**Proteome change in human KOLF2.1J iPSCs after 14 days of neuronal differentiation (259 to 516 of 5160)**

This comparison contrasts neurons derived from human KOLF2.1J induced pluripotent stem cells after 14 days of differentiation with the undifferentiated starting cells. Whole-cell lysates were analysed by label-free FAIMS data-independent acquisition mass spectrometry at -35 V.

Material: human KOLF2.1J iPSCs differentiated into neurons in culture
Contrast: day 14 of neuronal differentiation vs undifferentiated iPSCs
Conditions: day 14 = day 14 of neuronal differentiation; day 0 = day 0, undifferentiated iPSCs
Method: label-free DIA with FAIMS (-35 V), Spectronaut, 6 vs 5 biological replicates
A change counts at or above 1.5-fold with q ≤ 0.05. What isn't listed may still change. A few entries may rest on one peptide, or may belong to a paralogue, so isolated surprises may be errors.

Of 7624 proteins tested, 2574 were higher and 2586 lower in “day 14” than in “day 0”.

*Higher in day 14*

| gene name | fold | same direction in |
| --- | --- | --- |
| PALM | 95-fold | 6/6 |
| NCAM1 | 95-fold | 6/6 |
| THSD7A | 93-fold | 6/6 |
| OTC | 93-fold | 6/6 |
| GAP43 | 79-fold | 6/6 |
| NEFM | 79-fold | 6/6 |
| DNAJC6 | 77-fold | 6/6 |
| BRSK1 | 77-fold | 6/6 |
| CPE | 76-fold | 6/6 |
| CADPS | 75-fold | 6/6 |
| TMEM163 | 74-fold | 6/6 |
| PITPNM2 | 74-fold | 6/6 |
| PLCL1 | 74-fold | 6/6 |
| UNC5C | 70-fold | 6/6 |
| B3GAT2 | 70-fold | 6/6 |
| DPYS | 68-fold | 6/6 |
| RTN1 | 66-fold | 6/6 |
| SPOCK1 | 65-fold | 6/6 |
| EBF3 | 64-fold | 6/6 |
| MTCL3 | 64-fold | 6/6 |
| FSD1L | 63-fold | 6/6 |
| NRCAM | 63-fold | 6/6 |
| CNTN1 | 63-fold | 6/6 |
| DPYSL4 | 63-fold | 6/6 |
| GNAZ | 62-fold | 6/6 |
| TUBAL3 | 60-fold | 6/6 |
| XKR7 | 59-fold | 6/6 |
| GDAP1L1 | 58-fold | 6/6 |
| JUN | 55-fold | 5/5 |
| ASIC1 | 54-fold | 6/6 |
| STX1B | 53-fold | 6/6 |
| ELAPOR2 | 53-fold | 6/6 |
| TAF7 | 52-fold | 6/6 |
| STX1A | 52-fold | 6/6 |
| TANC2 | 49-fold | 6/6 |
| MAP6 | 49-fold | 6/6 |
| NDRG4 | 48-fold | 6/6 |
| PCDHGB6 | 48-fold | 6/6 |
| ATP8A1 | 46-fold | 6/6 |
| GPC2 | 46-fold | 6/6 |
| L1CAM | 46-fold | 6/6 |
| MAP2 | 46-fold | 6/6 |
| CBARP | 45-fold | 6/6 |
| GRM2 | 45-fold | 6/6 |
| RAB31 | 44-fold | 6/6 |
| DISP2 | 44-fold | 6/6 |
| ATAT1 | 43-fold | 6/6 |
| PLXNA2 | 41-fold | 6/6 |
| NRXN2 | 40-fold | 6/6 |
| SYNJ1 | 40-fold | 6/6 |
| WDR47 | 40-fold | 6/6 |
| H1-0 | 38-fold | 6/6 |
| SPOCK3 | 38-fold | 6/6 |
| CNTFR | 38-fold | 6/6 |
| MRAS | 37-fold | 6/6 |
| CLEC2A | 37-fold | 6/6 |
| NEGR1 | 37-fold | 6/6 |
| PCDH9 | 37-fold | 6/6 |
| SYP | 37-fold | 6/6 |
| NFASC | 37-fold | 6/6 |
| CD99L2 | 36-fold | 6/6 |
| ANK2 | 36-fold | 6/6 |
| PAK3 | 36-fold | 6/6 |
| NKAIN1 | 35-fold | 6/6 |
| SEPTIN5 | 35-fold | 6/6 |

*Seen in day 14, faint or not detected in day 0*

| gene name | replicates detected |
| --- | --- |
| GDPD5 | 6/6 |
| ST8SIA1 | 5/6 |
| SMPD3 | 5/6 |
| RNF24 | 6/6 |
| SRRM4 | 6/6 |
| CUEDC1 | 6/6 |
| MAP1LC3A | 6/6 |
| ADCY1 | 6/6 |
| CKM | 5/6 |
| ASIC4 | 6/6 |
| CDH10 | 6/6 |
| ANKS1B | 6/6 |
| FANCM | 6/6 |
| CPNE7 | 6/6 |
| PPP1R3E | 6/6 |
| LRFN5 | 6/6 |
| VPS9D1 | 6/6 |
| ARL10 | 6/6 |
| MEGF9 | 6/6 |
| MTUS2 | 6/6 |
| NKAIN3 | 6/6 |
| UPB1 | 6/6 |
| ME3 | 6/6 |
| KCNH7 | 6/6 |
| RAPGEF4 | 6/6 |
| CHGB | 6/6 |
| RGMB | 6/6 |
| STUM | 6/6 |
| PTPRN | 6/6 |
| SEZ6L | 6/6 |
| FAXC | 6/6 |
| NWD2 | 6/6 |
| CACNG7 | 6/6 |
| MACROD2 | 6/6 |
| PLEKHD1 | 5/6 |
| MMP24 | 6/6 |
| IGSF9B | 6/6 |
| PRRT2 | 6/6 |
| FRMD3 | 6/6 |
| ABHD17C | 6/6 |
| SCN3B | 5/6 |
| NEFH | 6/6 |
| DUSP4 | 6/6 |
| MYO16 | 6/6 |
| EBF2 | 6/6 |
| SLFN5 | 5/6 |
| APC2 | 6/6 |
| FIGNL2 | 6/6 |
| NANOS1 | 6/6 |
| PRMT8 | 6/6 |
| KIF26B | 6/6 |
| NTNG2 | 6/6 |
| ICA1L | 6/6 |
| POMT1 | 6/6 |
| DLL4 | 6/6 |
| NIPA1 | 6/6 |
| TMEM175 | 6/6 |
| DACT3 | 6/6 |
| RIN2 | 6/6 |
| NYAP1 | 6/6 |
| MYT1 | 6/6 |
| MINAR1 | 5/6 |
| NPTX2 | 6/6 |
| PCDHGC4 | 6/6 |

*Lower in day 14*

| gene | fold | same direction in |
| --- | --- | --- |
| MCM5 | 21-fold | 6/6 |
| MCM2 | 20-fold | 6/6 |
| ERBB2 | 20-fold | 2/2 |
| KIF23 | 20-fold | 4/4 |
| DSCC1 | 20-fold | 2/2 |
| GPATCH4 | 19-fold | 6/6 |
| TSR3 | 19-fold | 4/4 |
| PKMYT1 | 19-fold | 3/3 |
| STK26 | 19-fold | 6/6 |
| MCM4 | 19-fold | 6/6 |
| PLS3 | 19-fold | 6/6 |
| CDCA8 | 19-fold | 4/4 |
| TLN1 | 18-fold | 6/6 |
| TOP2A | 18-fold | 6/6 |
| AP1M2 | 18-fold | 2/2 |
| CDK1 | 18-fold | 6/6 |
| COL4A2 | 18-fold | 5/5 |
| UBE2S | 18-fold | 6/6 |
| QKI | 18-fold | 5/5 |
| HSPB1 | 18-fold | 6/6 |
| ESF1 | 18-fold | 5/5 |
| MCM7 | 17-fold | 6/6 |
| NQO1 | 17-fold | 6/6 |
| KRT18 | 17-fold | 6/6 |
| RIOX2 | 16-fold | 6/6 |
| SCMH1 | 16-fold | 4/4 |
| ITGA5 | 16-fold | 2/2 |
| LAMA1 | 16-fold | 5/5 |
| RIF1 | 16-fold | 6/6 |
| ZNF483 | 16-fold | 5/5 |
| TPX2 | 16-fold | 5/5 |
| ADNP2 | 16-fold | 4/4 |
| HK2 | 16-fold | 6/6 |
| KRT19 | 15-fold | 6/6 |
| KLF16 | 15-fold | 2/2 |
| TACC3 | 15-fold | 2/2 |
| MAD2L1 | 15-fold | 6/6 |
| KIF22 | 15-fold | 6/6 |
| UNG | 15-fold | 4/4 |
| TCN2 | 15-fold | 2/2 |
| PTGIS | 15-fold | 5/5 |
| DLGAP5 | 15-fold | 4/4 |
| L1RE1 | 15-fold | 6/6 |
| TYMS | 14-fold | 6/6 |
| SLC39A14 | 14-fold | 2/2 |
| NCAPH | 14-fold | 5/5 |
| ZNF106 | 14-fold | 4/4 |
| KIFC1 | 14-fold | 6/6 |
| KIF15 | 14-fold | 6/6 |
| GLI3 | 14-fold | 4/4 |
| IGFBP2 | 14-fold | 4/4 |
| KRT8 | 14-fold | 6/6 |
| TMT1A | 14-fold | 5/5 |
| LIG1 | 14-fold | 6/6 |
| ZHX2 | 14-fold | 2/2 |
| SKP2 | 14-fold | 2/2 |
| CDCA2 | 14-fold | 5/5 |
| AURKB | 14-fold | 4/4 |
| NCAPD2 | 13-fold | 6/6 |
| TAGLN | 13-fold | 2/2 |
| ZC3HAV1 | 13-fold | 6/6 |
| NID2 | 13-fold | 6/6 |
| CIP2A | 13-fold | 3/3 |
| PDLIM1 | 13-fold | 2/2 |
| ARAP1 | 13-fold | 4/4 |

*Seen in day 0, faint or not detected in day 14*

| gene | replicates detected |
| --- | --- |
| KNSTRN | 5/5 |
| CDCP1 | 5/5 |
| COL6A2 | 5/5 |
| ARHGAP4 | 5/5 |
| EIF2D | 5/5 |
| TNK1 | 5/5 |
| UGT8 | 5/5 |
| CCDC86 | 5/5 |
| PIM2 | 5/5 |
| SPC24 | 5/5 |
| PPIH | 5/5 |
| APOBEC3C | 5/5 |
| MMACHC | 5/5 |
| KANK2 | 5/5 |
| C6orf132 | 5/5 |
| SAAL1 | 5/5 |
| PIMREG | 5/5 |
| METTL25 | 5/5 |
| PLTP | 5/5 |
| SMTN | 5/5 |
| RECQL4 | 5/5 |
| RNF138 | 5/5 |
| ESPL1 | 5/5 |
| CLDN7 | 5/5 |
| FERMT1 | 5/5 |
| KRTCAP3 | 5/5 |
| PPP1R35 | 5/5 |
| PAIP2 | 5/5 |
| LARGE2 | 5/5 |
| PIF1 | 5/5 |
| ITPR3 | 5/5 |
| IGSF1 | 5/5 |
| RFWD3 | 5/5 |
| MARCHF7 | 5/5 |
| DUSP16 | 5/5 |
| TRIM56 | 5/5 |
| H1-1 | 5/5 |
| RAVER2 | 5/5 |
| GINS4 | 5/5 |
| PLA2G3 | 5/5 |
| MIS18A | 5/5 |
| FOXO1 | 5/5 |
| AMD1 | 5/5 |
| CDC25A | 5/5 |
| SLC27A2 | 5/5 |
| TMEM147 | 5/5 |
| MCPH1 | 5/5 |
| AMMECR1 | 5/5 |
| TMA7 | 5/5 |
| ZBTB24 | 4/5 |
| POP5 | 5/5 |
| PLSCR1 | 5/5 |
| B3GNT7 | 5/5 |
| SPDL1 | 5/5 |
| WEE1 | 5/5 |
| YAP1 | 5/5 |
| SIPA1L1 | 5/5 |
| AXL | 5/5 |
| CHAF1B | 5/5 |
| MFAP2 | 5/5 |
| RAB27A | 5/5 |
| FIRRM | 5/5 |
| MCM10 | 5/5 |
| CLSPN | 5/5 |